**Flavobacterium johnsoniae Fjoh_4039 (TonB-dependent siderophore receptor) [A5FCM0]**

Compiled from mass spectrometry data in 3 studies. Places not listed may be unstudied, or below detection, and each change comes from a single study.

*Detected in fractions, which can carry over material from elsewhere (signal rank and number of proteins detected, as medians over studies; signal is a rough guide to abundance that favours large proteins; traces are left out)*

cultured cells, outer membrane | rank 52 of 1800 (1 study)
cultured cells, membranes | rank 530 of 1800 (1 study)

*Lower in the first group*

BamA depletion (aTC removed 6 h) vs BamA induced (with aTC), in membranes of Flavobacterium johnsoniae UW101 bamA depletion strain grown in CYE medium: 2.4x (n=3)